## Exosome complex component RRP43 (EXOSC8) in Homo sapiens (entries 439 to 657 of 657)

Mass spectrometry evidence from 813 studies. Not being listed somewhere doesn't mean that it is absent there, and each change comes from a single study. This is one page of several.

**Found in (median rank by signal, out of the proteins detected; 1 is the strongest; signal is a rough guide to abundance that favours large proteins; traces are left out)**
ERα-CALUX cells | rank 3100 of 4700 (1 study)
thoracic aorta | rank 3700 of 6800 (1 study)
cervical squamous cell carcinoma cells | rank 3600 of 6300 (1 study)
RCC4 cells | rank 3600 of 6300 (1 study)
HFF-1 cells | rank 3300 of 5400 (3 studies, 2600 to 3700)
primary hepatocytes | rank 3400 of 5400 (2 studies, 3100 to 3600)
A549-ACE2 cells (Homo sapiens with Severe acute respiratory syndrome-related coronavirus) | rank 3500 of 5700 (1 study)
HPNE cells | rank 3200 of 4900 (1 study)
hESC-derived organoids | rank 3900 of 7200 (1 study)
renal proximal tubular epithelial cells | rank 4000 of 7500 (1 study)
OV81.2 cells | rank 4000 of 7200 (1 study)
PNT1A cells | rank 3400 of 5300 (1 study)
breast | rank 3600 of 5900 (1 study)
OV231 cells | rank 4000 of 7200 (1 study)
synovial membrane | rank 4000 of 7000 (1 study)
kidney tubular epithelial cells | rank 4600 of 9200 (1 study)
renal proximal tubular epithelial cells (Homo sapiens with BK polyomavirus) | rank 4100 of 7500 (1 study)
Mast97 cells | rank 4500 of 8700 (1 study)
monocyte-derived macrophages | rank 3600 of 5800 (3 studies, 2200 to 3800)
NIH:OVCAR-3 cells | rank 3400 of 4900 (1 study)
KM12L4a cells | rank 3600 of 5600 (1 study)
skull | rank 3500 of 5100 (1 study)
mesenchymal stem cells | rank 4000 of 6900 (2 studies, 4000 to 4100)
ovarian tumor | rank 4200 of 7300 (3 studies, 3600 to 4200)
HFFF2 cells | rank 4000 of 6700 (1 study)
vertebra | rank 3700 of 5700 (1 study)
colon mucosa | rank 3400 of 4900 (1 study)
HFFF-TERT fibroblasts (Homo sapiens with human cytomegalovirus) | rank 4200 of 7300 (1 study)
Ewing sarcoma cells | rank 4300 of 7300 (1 study)
hepatic stellate cells | rank 4100 of 6400 (1 study)
MAST109 cells | rank 4800 of 8700 (1 study)
PEO1 cells | rank 4100 of 6300 (1 study)
LNCaP AI cells | rank 4200 of 6700 (1 study)
KCNR cells | rank 4900 of 8700 (1 study)
jejunal enterocytes | rank 4100 of 6200 (1 study)
cardiac organoids | rank 4200 of 6600 (1 study)
proximal tubular epithelial cells | rank 4200 of 6400 (1 study)
pericytes (Homo sapiens with Human immunodeficiency virus 1 with Severe acute respiratory syndrome coronavirus 2) | rank 4300 of 6500 (1 study)
pericytes (Homo sapiens with Severe acute respiratory syndrome coronavirus 2) | rank 4300 of 6500 (1 study)
prostate cancer organoids | rank 4500 of 7100 (1 study)
Hep3B2.1-7 cells | rank 4400 of 6600 (1 study)
pericytes | rank 4300 of 6500 (1 study)
articular chondrocytes | rank 4800 of 7200 (1 study)
jejunal mucosa | rank 4500 of 6400 (1 study)
pancreatic neuroendocrine neoplasm | rank 4700 of 7000 (1 study)
head and neck squamous cell carcinoma tumor | rank 5700 of 9200 (1 study)
valve interstitial cells | rank 5200 of 7600 (1 study)

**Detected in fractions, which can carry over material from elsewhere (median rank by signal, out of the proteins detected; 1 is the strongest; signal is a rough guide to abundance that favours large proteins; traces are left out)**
HAP1 cells, nucleus | rank 400 of 2400 (1 study)
HEK293 cells, nucleoplasm | rank 610 of 4000 (1 study)
HEK293F cells, nucleus | rank 710 of 5100 (1 study)
BEAS-2B cells, nucleus | rank 590 of 3600 (1 study)
U2OS cells, chromatin | rank 640 of 3600 (2 studies, 620 to 660)
RPE1 cells, chromatin | rank 740 of 4600 (1 study)
IMR-90 cells, soluble fraction | rank 930 of 7100 (1 study)
HEK293 cells, Sarkosyl-soluble fraction | rank 720 of 3300 (1 study)
HEK293 cells, chromatin | rank 870 of 4500 (1 study)
iPSC-derived cardiac fibroblast matrix, decellularized extracellular matrix | rank 1000 of 5700 (1 study)
C-33 A cells, cytoplasm | rank 670 of 2300 (1 study)
Huh7 cells, nucleus | rank 940 of 4200 (1 study)
foreskin fibroblasts, nucleus | rank 980 of 4500 (1 study)
neuroblastoma xenograft, plasma membrane | rank 1000 of 4500 (1 study)
fibroblasts, nucleus | rank 1300 of 6600 (1 study)
fibroblasts, nucleus (Homo sapiens with Murine respirovirus) | rank 1300 of 6600 (1 study)
U2OS cells, nucleus | rank 890 of 3100 (1 study)
IMR-90 cells, insoluble fraction | rank 1400 of 7300 (1 study)
HEK293T cells, microsomes | rank 1300 of 6400 (1 study)
naive pluripotent stem cells, chromatin | rank 1400 of 5600 (1 study)
K562 cells, NP-40-soluble fraction | rank 1500 of 5400 (1 study)

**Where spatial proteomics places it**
nucleus | U2OS cells, NCI-H1568 cells, NCI-H1975 cells, NCI-H2009 cells, NCI-H727 cells, CFBE41o- cells
high-density nucleosol, including ribosome | HCC827 cells, MCF7 cells, NCI-H322 cells, U251 cells

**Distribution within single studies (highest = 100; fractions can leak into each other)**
CAL-51 cells 100, SUM149PT cells 85, T47D cells 79, HCC38 cells 75, down to HCC1419 cells 51
RKO cells 100, induced pluripotent stem cells 44, HT-29 cells 40
SKM-1 cells 100, RS4;11 cells 91, SD-1 cells 87, SIG-M5 cells 86, down to Mono-Mac-6 cells 37
A375 cells 100, RPMI-7951 cells 84, SK-MEL-1 cells 59, SH-4 cells 59, down to SK-MEL-3 cells 40
KYSE-270 cells 100, SU.86.86 cells 72, TT cells 51, COR-L24 cells 27
induced pluripotent stem cells 100, iPSC-derived endothelial cells 32, HUVEC 25
Hep3B cells 100, HuH-1 cells 92, HLE cells 86, PH5CH hepatocytes 85, down to PLC/PRF/5 cells 30
SK-MEL-147 cells 100, K562 cells 90, BLM cells 80, A431 cells 59, down to LPS141 cells 38
Panc 10.05 cells 100, SW1990 cells 80, AsPC-1 cells 74, MIA PaCa-2 cells 60, down to HPAC cells 13
Hep3B cells 100, PH5CH-LTm cells 98, HuH-1 cells 93, PH5CM-LTb1 cells 92, down to PLC/PRF/5 cells 30
ES-2 cells 100, A2780 cells 84, IGROV1 cells 76, JHOC-5 cells 66, down to NIH:OVCAR-3 cells 32
fractions of HEK293T cells: microsomes 100, whole 93, REEP5-positive ER membrane vesicles 24

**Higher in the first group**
thalidomide-degrader-resistant vs parental, in human A1847 ovarian cancer cells: 1.8× (n=4)
BT-549 triple-negative breast cancer cells vs non-tumorigenic MCF-10A cells, in human BT-549 breast cancer cells vs human MCF-10A breast epithelial cells: 1.6× (n=9)
Plasmax vs EMEM culture medium, in human CRL-1620 brain cancer cells: quantified only in Plasmax (n=3)
rosiglitazone vs solvent control, in adipocytes differentiated in culture from stromal vascular fraction cells of human subcutaneous adipose tissue: 1.6× (n=7)
AIFM1 knockout vs wild type, in AIFM1 complex size-exclusion fractions (100-200 kDa) of lysates from human HEK293T cells: quantified only in AIFM1 KO (n=4)
FAM134A/B/C triple knockout vs wild type, in day-12 induced neurons derived from human H9 embryonic stem cells: 1.4× (n=3)
FAM134A/B/C, TEX264 and CCPG1 quintuple knockout vs wild type, in day-12 induced neurons derived from human H9 embryonic stem cells: 1.8× (n=3)
CCPG1 loss added to FAM134A/B/C and TEX264 quadruple knockout (quintuple vs quadruple knockout), in day-12 induced neurons derived from human H9 embryonic stem cells: 1.3× (n=3)
iPSC 201B7 vs parental dermal fibroblasts, in human induced pluripotent stem cells 201B7 vs human dermal fibroblasts HDF1388 in culture: 2.9× (n=3)
chronic BRAF-inhibitor resistant vs parental, both DMSO-treated, in human K029A melanoma cells: 2× (n=3)
hypoxia (1% O2, 48 h) then 5-day normoxic recovery vs normoxia at day 25, in iPSC-derived kidney organoids at day 25 of differentiation: 1.6× (n=4)
MALAT1 knockdown vs negative control, in human LM3 hepatocellular carcinoma cells: 1.6× (n=3)
MDA-MB-231 triple-negative breast cancer cells vs non-tumorigenic MCF-10A cells, in human MDA-MB-231 breast cancer cells vs human MCF-10A breast epithelial cells: 1.8× (n=9)
pancreatoblastoma vs normal, in formalin-fixed paraffin-embedded pancreas tissue from people: 1.9× (n=9)
48 h after enzymatic dissociation vs undissociated monolayer, in human induced pluripotent stem cell-derived retinal pigment epithelium monolayers: 1.6× (n=3)
chronic vs acute stimulation at day 8, in in vitro stimulated primary human T cells: 1.6× (n=3)
TNF plus cycloheximide (24 h) vs before treatment, in culture supernatant of human THP-1 cells: 1.7× (n=4)

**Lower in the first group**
6 Gy irradiation (48 h) vs untreated, in PBRM1 knockout cells, in human 1BR3-hTERT immortalized fibroblasts: 1.5× (n=2)
22Rv1 prostate cancer cells vs benign RWPE-1 cells, both in MEM, in human 22Rv1 prostate cancer cells vs human RWPE-1 benign prostate epithelial cells: 1.5× (n=3)
PRDX6 knockdown vs control siRNA, both with 4 Gy ionizing radiation, in human A549 lung carcinoma cells: 1.8× (n=3)
doxycycline-induced EWSR1-FLI1 knockdown vs untreated, in human A673 Ewing sarcoma cells with doxycycline-inducible EWSR1-FLI1 shRNA: 1.6× (n=3)
osteogenic induction for 14 days vs growth medium (day 0), mock control cells, in human ASC/TERT1 adipose-derived mesenchymal stem cells carrying an empty vector: 1.8× (n=3)
paraquat (100 µM, 24 h) vs untreated, in primary human brain microvascular endothelial cells: 1.7× (n=3)
day 70 vs day 0 of differentiation, in human cerebral organoids derived from stem cells: 1.5× (n=4)
day 120 vs day 0 of differentiation, in human cerebral organoids derived from stem cells: 1.6× (n=4)
cortical organoids (IDMA medium) vs undifferentiated iPSCs, in 10-week cortical organoids differentiated from human induced pluripotent stem cells vs human induced pluripotent stem cells (UCLiOO017-A-1 line): 2.1× (n=3)
cortical organoids (BrainPhys medium) vs undifferentiated iPSCs, in 10-week cortical organoids differentiated from human induced pluripotent stem cells vs human induced pluripotent stem cells (UCLiOO017-A-1 line): 3.8× (n=3)
STM METTL3 inhibitor vs DMSO, in cultured human cells: 1.3× (n=4)
30 days of differentiation vs undifferentiated stem cells, in human neocortex-derived neuroepithelial stem cell cultures: 2.7× (n=3)
60 days of differentiation vs undifferentiated stem cells, in human neocortex-derived neuroepithelial stem cell cultures: 2.5× (n=3)
90 days of differentiation vs undifferentiated stem cells, in human neocortex-derived neuroepithelial stem cell cultures: 3.1× (n=3)
120 days of differentiation vs undifferentiated stem cells, in human neocortex-derived neuroepithelial stem cell cultures: 2.1× (n=2)
5 µM FRB44 vs untreated, in patient-derived GNS166 glioma stem cells cultured as adherent neural stem cell cultures: 1.5× (n=4)
YRDC knockdown vs control knockdown, both in high threonine medium, in human GSC456 glioblastoma stem cells: 1.3× (n=4)
gefitinib-resistant HCC827/GR vs parental HCC827, in human HCC827 lung adenocarcinoma cells: 1.7× (n=3)
TGFB1 (10 ng/mL, 48 h) vs untreated, in human HCCLM3 hepatocellular carcinoma cells: 1.5× (n=3)
heat shock vs control, in crude chromatin fraction of human HEK293 cells: 1.5× (n=3)
heat shock followed by recovery vs control, in crude chromatin fraction of human HEK293 cells: 1.8× (n=3)
miR-940 overexpression vs control pre-miR transfection, in human HT-1080 fibrosarcoma cells: 2.4× (n=4)
ionizing radiation-induced senescence vs proliferating cells, in human hTERT RPE-1 retinal pigment epithelial cells: 3.6× (n=4)
day 7 vs day 0 of differentiation, in human imBMEP-A immortalized bone marrow erythroid progenitor cells: 2.2× (n=8)
replicative senescent vs proliferative, both ATP-supplemented, in NP-40-insoluble fraction of human IMR90 lung fibroblasts: 1.7× (n=4)
replicative senescent vs proliferative, in NP-40-soluble fraction of human IMR90 lung fibroblasts: 1.6× (n=4)
replicative senescent vs proliferative, both ATP-supplemented, in NP-40-soluble fraction of human IMR90 lung fibroblasts: 1.8× (n=4)
replicative senescent vs proliferative, in total lysate of human IMR90 lung fibroblasts: 1.5× (n=4)
Inflachromene (5 days) vs untreated, in proliferative early-passage human IMR90 lung fibroblasts: 1.8× (n=3)
serum starvation (0.01% FBS, 1 day) vs complete medium, in proliferative early-passage human IMR90 lung fibroblasts: 1.5× (n=3)
induced hepatocytes vs iPSCs, both control, in induced hepatocytes differentiated from human iPSCs in culture vs human induced pluripotent stem cells: 1.7× (n=5)
Ngn2-induced neurons (18 days) vs hiPSCs, in human hiPSC-derived Ngn2-induced neurons vs human hiPSCs: 8.2× (n=2)
day 8 vs day 0 of neuronal differentiation, in H9 human embryonic stem cells differentiating into induced neurons by NGN2 induction: 1.5× (n=2)
day 10 vs day 0 of neuronal differentiation, in H9 human embryonic stem cells differentiating into induced neurons by NGN2 induction: 1.6× (n=2)
day 12 vs day 0 of neuronal differentiation, in H9 human embryonic stem cells differentiating into induced neurons by NGN2 induction: 1.4× (n=2)
9 days of differentiation vs undifferentiated iPSCs, in human iPSC-derived NGN2-induced glial-free excitatory neurons (igNeurons) differentiated from iPSCs: 2.8× (n=3)
day 40 neurons vs undifferentiated iPSCs, in human iPSC-derived NGN2-induced glial-free excitatory neurons (igNeurons) differentiated from iPSCs: 11× (n=3)
day 7 of neuronal induction vs undifferentiated iPSCs, in human iPSC-derived cells carrying doxycycline-inducible NGN2, cultured feeder-free: 2.5× (n=3)
day 14 of neuronal induction vs undifferentiated iPSCs, in human iPSC-derived cells carrying doxycycline-inducible NGN2, cultured feeder-free: 3.3× (n=3)
day 60 vs day 5 of maturation, wild type, in human iPSC-derived cardiomyocytes: 4× (n=3)
day 60 vs day 5 of maturation, cTnC D65A mutant, in human iPSC-derived cardiomyocytes: 19× (n=3)
iPSC-derived endothelial cells (day 21) vs undifferentiated iPSCs, in human iPSC-derived endothelial cells vs human induced pluripotent stem cells: 2.8× (n=3)
day 17 of differentiation vs day 0, in human induced pluripotent stem cells differentiated into keratinocytes in culture: 2× (n=5)
day 10 of neuronal differentiation vs undifferentiated iPSCs, in human KOLF2.1J iPSCs differentiated into neurons in culture: 1.7× (n=5)
day 14 of neuronal differentiation vs undifferentiated iPSCs, in human KOLF2.1J iPSCs differentiated into neurons in culture: 2.2× (n=5)
day 21 of neuronal differentiation vs undifferentiated iPSCs, in human KOLF2.1J iPSCs differentiated into neurons in culture: 2.8× (n=5)
day 28 of neuronal differentiation vs undifferentiated iPSCs, in human KOLF2.1J iPSCs differentiated into neurons in culture: 2.9× (n=5)
day 11 of differentiation vs day 0 iPSCs, in human Ff-I01 iPSCs differentiated into hepatocyte-like cells in 2D culture: 1.3× (n=3)
day 13 of differentiation vs day 0 iPSCs, in human Ff-I01 iPSCs differentiated into hepatocyte-like cells in 2D culture: 1.7× (n=3)
day 17 of differentiation vs day 0 iPSCs, in human Ff-I01 iPSCs differentiated into hepatocyte-like cells in 2D culture: 2.1× (n=2)
day 21 of differentiation vs day 0 iPSCs, in human Ff-I01 iPSCs differentiated into hepatocyte-like cells in 2D culture: 2.4× (n=3)
basal-out suspension culture vs Matrigel culture, both in differentiation medium for 6 days, in human jejunal enteroids derived from adult stem cells: 2.5× (n=4)
apical-out suspension culture vs Matrigel culture, both in differentiation medium for 6 days, in human jejunal enteroids derived from adult stem cells: 2.6× (n=4)
day 34 vs day 22 of differentiation, in kidney organoids differentiated from human induced pluripotent stem cells: 1.8× (n=3)
differentiation day 2 (48 h) vs proliferating myoblasts (day -1), in immortalized human KM155C25 skeletal muscle satellite cells: 1.4× (n=3)
differentiation day 3 (72 h) vs proliferating myoblasts (day -1), in immortalized human KM155C25 skeletal muscle satellite cells: 1.5× (n=3)
differentiation day 4 (96 h) vs proliferating myoblasts (day -1), in immortalized human KM155C25 skeletal muscle satellite cells: 1.5× (n=3)
10 nM R1881 vs ethanol vehicle, in human LNCaP cells grown in charcoal-stripped serum medium: 2.4× (n=3)
day 15 of differentiation vs day 0, wild type, in human LUHMES cells differentiated towards neurons in culture: 2.5× (n=3)
palbociclib (7 days) vs DMSO, in serum-containing medium, in human MDA-MB-231 breast cancer cells: 2.5× (n=2)
palbociclib (7 days) vs DMSO, serum-free medium for the last 24 h, in human MDA-MB-231 breast cancer cells: 2.2× (n=3)
PMA vs untreated, in human MO3.13 oligodendroglial cell line: 1.6× (n=3)
IGF1 supplementation vs none, day 9 of differentiation, in primary human myotubes differentiated in culture from skeletal muscle myoblasts in serum-free medium: 2.4× (n=4)
day 10 vs day 1 of differentiation, with IGF1, in primary human myotubes differentiated in culture from skeletal muscle myoblasts in serum-free medium: 1.9× (n=4)
day 59 duct-like organoids vs day 13 pancreatic progenitors, in pancreatic cells differentiated in vitro from human embryonic stem cell line HUES8: 1.4× (n=3)
PC3 prostate cancer cells vs benign RWPE-1 cells, both in MEM, in human PC3 prostate cancer cells vs human RWPE-1 benign prostate epithelial cells: 2.3× (n=3)
day 3 vs day 0 of neuronal induction, 2D culture, in human ReNcell neural stem cells differentiated into neurons: 1.8× (n=2)
day 8 vs day 0 of neuronal induction, 2D culture, in human ReNcell neural stem cells differentiated into neurons: 2.8× (n=2)
day 18 vs day 0 of neuronal induction, 2D culture, in human ReNcell neural stem cells differentiated into neurons: 2.8× (n=2)
day 3 vs day 0 of neuronal induction, 3D culture, in human ReNcell neural stem cells differentiated into neurons: 1.9× (n=2); this study has 2 more such comparisons
palbociclib 6 days vs 2 days, in human RPE1 cells arrested in G1 with palbociclib: 1.4× (n=3)
palbociclib alone (enlarged) vs palbociclib plus Torin1 for 6 days, in human RPE1 cells arrested in G1 with palbociclib: 1.4× (n=3)
retinoic acid (7 days) vs vehicle, in human SH-SY5Y neuroblastoma cells: 1.9× (n=3)
FT671 vs DMSO, undifferentiated, in human SH-SY5Y neuroblastoma cells: 1.6× (n=3)
differentiation for 10 days vs undifferentiated, wild type, in human SH-SY5Y neuroblastoma cells: 1.7× (n=3)
500 nM decitabine vs untreated, in human SKOV3-IP1 ovarian cancer cells: 2× (n=3)
MZ1-resistant vs parental, in human SUM159 breast cancer cells: 2× (n=4)
PMA-differentiated M0 macrophages vs undifferentiated THP-1 monocytes, in PMA-differentiated human THP-1 macrophages vs human THP-1 cells: 1.5× (n=3)
IFN-γ (24 h) vs untreated control at 24 h, in human U-2 OS osteosarcoma cells: 1.9× (n=3)
aging vs control, in human WI-38 fibroblast cells: 2.8×

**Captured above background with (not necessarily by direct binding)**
Sid bait pull-down vs resin without bait, monensin-treated cells, in Sid-bait resin pull-downs from human cultured cells: 5.4× (n=3)
ADAR1 p110 wild-type bait vs GFP control bait, no interferon, in tagged-bait pull-downs from human Flp-In T-REx 293 cells: 74× (n=3)
ADAR1 p150 wild-type bait vs GFP control bait, no interferon, in tagged-bait pull-downs from human Flp-In T-REx 293 cells: 28× (n=2)
ADAR1 p110 wild-type bait vs GFP control bait, interferon treated, in tagged-bait pull-downs from human Flp-In T-REx 293 cells: 59× (n=3)
ADAR1 p150 wild-type bait vs GFP control bait, interferon treated, in tagged-bait pull-downs from human Flp-In T-REx 293 cells: 18× (n=3)
anti-IGF2BP3 pull-down vs control IgG, DMSO vehicle, in anti-IGF2BP3 or control IgG immunoprecipitates from human HCT116 cells: quantified only in IGF2BP3 DMSO (n=3)
anti-IGF2BP3 pull-down vs control IgG, tunicamycin, in anti-IGF2BP3 or control IgG immunoprecipitates from human HCT116 cells: quantified only in IGF2BP3 tunicamycin (n=3)
anti-IGF2BP3 pull-down with RNase wash vs control IgG, DMSO vehicle, in anti-IGF2BP3 or control IgG immunoprecipitates from human HCT116 cells: quantified only in IGF2BP3 DMSO RNase (n=3)
UTP4-GFP pull-down vs control, in anti-GFP pull-downs from human HCT116 cells: 3.9× (n=3)
RIPK2-miniTurbo pull-down vs GFP-miniTurbo, both DMSO, in streptavidin pull-downs of miniTurbo proximity labelling in human Flp-In T-REx 293 cells: 4× (n=3)
TurboID-TMEM192 vs cytosolic TurboID-NES, both after starvation and replenishment, in streptavidin pull-downs of biotinylated proteins from human Flp-In T-REx 293 cells expressing TurboID fusions: quantified only in TMEM192 replenished (n=3)
GFP-TRIB2 pull-down vs GFP alone, in anti-GFP pull-downs from human HEK293T cells transiently expressing GFP-fusion proteins: 2.8× (n=3)
miniTurbo-CSNK1G1 (30 min biotin) vs miniTurbo-V5 alone (60 min biotin), in streptavidin pull-downs from human HEK293T cells: quantified only in CK1γ1 bait (n=3)
FLAG-YARS1 pull-down vs FLAG tag alone, in anti-FLAG pull-downs from human HEK293T cells transfected with FLAG-tagged YARS1 vs anti-FLAG pull-downs from human HEK293T cells transfected with FLAG tag only: 2.6× (n=3)
nucleosome pull-down vs empty beads, in streptavidin-bead pull-downs from human HEK293T cell lysate: 21× (n=3)
chromatosome (unmodified H1.2) pull-down vs empty beads, in streptavidin-bead pull-downs from human HEK293T cell lysate: 11× (n=3)
CEP70 CC1-2 fragment pull-down vs RAF1 control pull-down, in anti-FLAG pull-downs from human HEK293T cells transfected with N-terminal Strep-Flag-tagged constructs: 3.8× (n=6)
FLAG-SpCas9 wild type pull-down vs FLAG empty vector, in anti-FLAG pull-downs from human HEK293T cells: 2.9× (n=3)
FLAG-SpCas9 EAAE mutant pull-down vs FLAG empty vector, in anti-FLAG pull-downs from human HEK293T cells: 2.3× (n=2)
AIFM1-HA pull-down vs mock, in anti-HA pull-downs from human HEK293T AIFM1 knockout cells: quantified only in AIFM1-HA (n=4)
poly(I:C) vs poly(C), in nucleic acid affinity pull-downs from lysates of human THP-1 cells: 3.8× (n=4)
TurboID-Δ40p53α pull-down vs TurboID alone, in streptavidin pull-downs from human U2OS Flp-In T-REx cells expressing TurboID fusions, induced with tetracycline for 24 h: quantified only in Δ40p53α (n=3)
ARID1A antibody pull-down vs IgG control, in anti-ARID1A co-immunoprecipitations from human UROtsa urothelial cells: quantified only in ARID1A IP (n=3)

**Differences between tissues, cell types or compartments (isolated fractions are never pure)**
blood outgrowth endothelial cells vs umbilical vein endothelial cells, both untreated, in Homo sapiens: 1.6× lower (n=3)
nucleus vs cytosol, resting cells, in Homo sapiens CD4+ T cells: 2.1× higher (n=3)
isolated cerebral vessels vs bulk cortical tissue, in cortical brain tissue of healthy adult humans: 4.6× higher (n=4)
nucleus vs cytoplasm in mock-infected cells, in Homo sapiens cultured cells: 17× higher (n=4)
fibroblasts vs iPSCs, in Homo sapiens: 1.4× lower (n=3)
foreskin fibroblasts vs H9 embryonic stem cells, in Homo sapiens: 1.4× lower (n=3)
nuclear vs cytoplasmic fraction, mock-infected, in Homo sapiens foreskin fibroblasts: 12× higher (n=3)
immortalized HCMEC/D3 cells vs primary HBMVEC, in Homo sapiens: 1.5× higher (n=3)
nuclear fraction vs cytoplasmic fraction, in Homo sapiens HEK293F cells: 4.1× higher (n=4)
HUVECs vs iPSCs, in Homo sapiens: 3.7× lower (n=3)
neurites vs somata, wild-type ZNF804A, in Homo sapiens iPSC-derived cortical neurons: 2.1× lower (n=5)
KURAMOCHI vs NIHOVCAR3 cells, in Homo sapiens: 1.5× higher (n=6)
CD44-negative GLAST-negative oligodendrocyte-like cells vs CD44-positive GLAST-positive astrocyte-like cells, in sorted cells of the IDH1-mutant astrocytoma-derived line LGG275 after growth factor withdrawal: 1.9× higher (n=3)
liver sinusoidal endothelial cells vs hepatocytes, in Homo sapiens: 3.5× higher (n=3)
hSYN1::dTomato+ neurons vs SOX2::EGFP+ progenitors at day 60, in Homo sapiens: 1.3× lower (n=3)
regulatory T cells vs conventional CD4+ T cells, in Homo sapiens: 2.2× lower (n=3)
RKO cells vs iPSCs, in Homo sapiens: 2.3× higher (n=3)